## wbp11, WW domain-binding protein 11, Danio rerio

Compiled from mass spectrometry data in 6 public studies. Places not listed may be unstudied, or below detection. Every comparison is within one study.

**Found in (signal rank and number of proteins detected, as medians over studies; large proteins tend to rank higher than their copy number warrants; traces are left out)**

• PAC2 cells; no. 2000 of 6400 (1 study)
• embryo; no. 2200 of 5700 (2 studies)
• larva; no. 2900 of 6000 (1 study)
• larval trunk; no. 3200 of 5700 (1 study)
• liver; no. 3200 of 5200 (1 study)

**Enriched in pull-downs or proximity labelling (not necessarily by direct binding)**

• AHA-labeled (4 mM, 48 h) vs unlabeled control — BONCAT (DBCO-agarose click) pull-downs from whole zebrafish larvae — 8.6-fold (n=3)